**Ig heavy chain V region AC38 205.12 (P06330) in Mus musculus**

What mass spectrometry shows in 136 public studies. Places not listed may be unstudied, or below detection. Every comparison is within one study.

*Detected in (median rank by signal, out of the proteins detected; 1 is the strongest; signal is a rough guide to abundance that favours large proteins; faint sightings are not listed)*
- ascites: rank 60 of 1500 (2 studies, 33 to 88)
- cecal contents (microbial community with Mus musculus): rank 110 of 1800 (1 study)
- tear fluid: rank 100 of 1300 (2 studies, 71 to 140)
- bronchoalveolar lavage fluid: rank 110 of 1100 (3 studies, 97 to 580)
- blood plasma: rank 84 of 430 (16 studies, middle half 70 to 130)
- blood serum: rank 110 of 430 (6 studies, 63 to 260)
- small intestine: rank 470 of 6900 (1 study)
- blood plasma (Mus musculus with Candida albicans): rank 130 of 450 (1 study)
- subcutaneous adipose tissue: rank 550 of 6200 (2 studies, 360 to 740)
- feces: rank 180 of 560 (2 studies, 39 to 320)
- visceral adipose tissue: rank 650 of 6300 (2 studies, 640 to 660)
- cerebrospinal fluid: rank 280 of 710 (3 studies, 120 to 290)
- marginal zone B cells: rank 730 of 4900 (1 study)
- splenic marginal zone B cells: rank 730 of 4900 (1 study)
- aorta: rank 510 of 2200 (2 studies, 260 to 750)
- feces (microbial community with Mus musculus): rank 200 of 310 (1 study)
- synovial fluid: rank 600 of 2000 (1 study)
- subcutaneous white adipose tissue: rank 1100 of 6900 (2 studies, 850 to 1400)
- urine: rank 530 of 1100 (2 studies, 61 to 1000)
- bloodstream-form parasites (Trypanosoma brucei brucei with Mus musculus): rank 1200 of 5300 (1 study)
- adult worm (Schistosoma mansoni with Mus musculus): rank 600 of 1300 (1 study)
- gonadal white adipose tissue: rank 560 of 1000 (1 study)
- brown adipose tissue: rank 1300 of 5300 (6 studies, 1000 to 2500)
- spleen: rank 1200 of 4500 (6 studies, 470 to 1800)
- epididymal white adipose tissue: rank 1300 of 4600 (4 studies, 440 to 1700)
- colon: rank 1100 of 3700 (4 studies, 480 to 1200)
- spleen B cells: rank 1500 of 5900 (2 studies, 1200 to 1800)
- ovary: rank 1600 of 5900 (1 study)
- left ventricle: rank 1500 of 5000 (2 studies, 1200 to 1800)
- sublingual gland: rank 1400 of 3900 (1 study)
- cecum: rank 1500 of 4200 (1 study)
- lung: rank 1900 of 5400 (6 studies, 690 to 3400)
- submandibular gland: rank 1600 of 3900 (1 study)
- kidney: rank 1800 of 4600 (10 studies, middle half 1600 to 2200)
- liver: rank 1900 of 4900 (32 studies, middle half 1500 to 2900)
- ileum: rank 2200 of 6100 (1 study)
- activated B cells: rank 2600 of 7800 (2 studies, 2500 to 2600)
- gastrocnemius muscle: rank 1500 of 2700 (1 study)
- liver endothelial cells: rank 1900 of 4100 (1 study)
- heart left ventricle: rank 2000 of 4700 (2 studies, 1600 to 2500)
- spinal cord: rank 2200 of 5300 (2 studies, 1000 to 3400)
- intestine: rank 2200 of 4500 (1 study)
- lung tumor: rank 2400 of 5500 (1 study)
- B cells: rank 2800 of 6800 (2 studies, 940 to 4600)
- soleus muscle: rank 2400 of 4200 (1 study)
- pancreas: rank 3200 of 7400 (2 studies, 2200 to 4200)
- peritoneal exudate cells: rank 2900 of 4700 (1 study)
- glomerulus: rank 2800 of 4000 (1 study)
- peritoneal mast cells: rank 3000 of 4700 (1 study)
- cerebral cortex: rank 3700 of 6800 (1 study)
- colon epithelial cells: rank 3700 of 6800 (3 studies, 2400 to 4900)
- distal colon: rank 3900 of 6000 (1 study)
- proximal colon: rank 4000 of 5900 (1 study)
- spinal cord macrophages: rank 5100 of 8400 (1 study)

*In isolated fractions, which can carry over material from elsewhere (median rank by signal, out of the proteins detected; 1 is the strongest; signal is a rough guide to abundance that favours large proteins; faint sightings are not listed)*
- blood serum, extracellular vesicles (Mus musculus with Leishmania infantum): rank 21 of 280 (1 study)
- blood plasma, extracellular vesicles: rank 57 of 1200 (2 studies, 36 to 78)
- blood plasma, depleted of abundant proteins: rank 32 of 120 (1 study)
- blood serum, HDL: rank 160 of 610 (1 study)
- blood serum, glycoprotein enrichment: rank 160 of 600 (1 study)
- blood serum, VLDL: rank 280 of 960 (1 study)
- lung, extracellular vesicles: rank 770 of 2600 (1 study)

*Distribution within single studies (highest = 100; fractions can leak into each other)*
- spleen 100, lung 23

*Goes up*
- TLR9 ligand added vs none, in wild-type B cells stimulated with anti-IgM and anti-CD40, in splenic CD23+ B cells from mice, purified and stimulated in vitro: 1.4x (n=4)
- TLR9 ligand added vs none, in Rock1 knockout B cells stimulated with anti-IgM and anti-CD40, in splenic CD23+ B cells from mice, purified and stimulated in vitro: 1.6x (n=4)
- 12 days after Trypanosoma brucei brucei infection vs before infection, in control Black mice, in blood plasma of C57BL/6 (Black) mice: 4.2x (n=3)
- 12 days after Trypanosoma brucei brucei infection vs before infection, in haptoglobin-knockout mice, in blood plasma of haptoglobin-knockout mice: 22x (n=3)
- malaria-associated ARDS at 7 days post-infection vs uninfected control, in serum of adult male DBA/2 mice: 2.7x (n=4)
- malaria-associated ARDS at 9 days post-infection vs uninfected control, in serum of adult male DBA/2 mice: 11x (n=4)
- malaria-associated ARDS at 9 days post-infection vs uninfected control, in DTT/ACN-treated serum of adult male DBA/2 mice: 10x (n=4)
- malaria-associated ARDS at 9 days post-infection vs uninfected control, in TCA/acetone-precipitated serum of adult male DBA/2 mice: 7.9x (n=4)
- diet-induced obesity (high-fat diet) vs normal chow control, in brown adipose tissue of adult male C57BL/6J mice: 1.6x (n=6)
- 18 months vs 3 months of age, A30P transgenic, in cerebrospinal fluid of mice: 3.3x (n=6)
- high-fat diet-induced obesity vs chow-fed control, in inguinal white adipose tissue of adult male C57BL/6J mice: 1.8x (n=5)
- unilateral ureteral obstruction vs sham operation, in kidney of adult mice: 2.4x (n=5)
- bleomycin (21 days) vs PBS, in wild type, in lung of adult C57BL/6J mice: 3x (n=3)
- cerulein-induced acute pancreatitis vs sham, in pancreas of mice: 2x (n=6)
- imiquimod with vehicle gel vs vehicle gel only, in back skin of adult mice: 7.3x (n=6)
- aged vs young, in males, in tear fluid of C57BL/6 mice: 4.5x (n=11)

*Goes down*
- activated vs naive, in primary B cells from mouse lymph nodes: 2.6x (n=3)
- anti-IgM (40 h) vs naive, in B cells purified from lymph nodes of adult C57BL/6 mice: 1.6x (n=3)
- anti-IgM + anti-CD40 (40 h) vs naive, in B cells purified from lymph nodes of adult C57BL/6 mice: 2x (n=3)
- anti-IgM + anti-CD40 + IL-4 (40 h) vs naive, in B cells purified from lymph nodes of adult C57BL/6 mice: 2.1x (n=3)
- anti-IgM + IL-4 (40 h) vs naive, in B cells purified from lymph nodes of adult C57BL/6 mice: 1.8x (n=3)
- pexidartinib (PLX3397) microglia depletion vs untreated control, in cerebrospinal fluid of 3-month-old C57BL/6J mice: 1.9x (n=9)
- wild-type C. rodentium-attached cells (6 dpi) vs uninfected, in EpCAM+ colonic epithelial cells sorted from distal colon of C57BL/6 mice: 2.5x (n=3)
- sepsis-associated acute kidney injury vs sepsis without kidney injury, both 24 h after LPS, in kidney of adult male C57BL/6 mice: 13x (n=6)
- Adh5 knockout vs wild type, both bleomycin-treated, in lung of adult C57BL/6J mice: 1.5x (n=3)
- 24 h 2D culture of primary hepatocytes vs whole liver, in primary hepatocytes isolated from liver of adult male C57BL/6NTac mice and 2D-cultured vs liver of adult male C57BL/6NTac mice: quantified only in Liver (n=8)
- female vs male, in young mice, in tear fluid of C57BL/6 mice: 5.8x (n=9)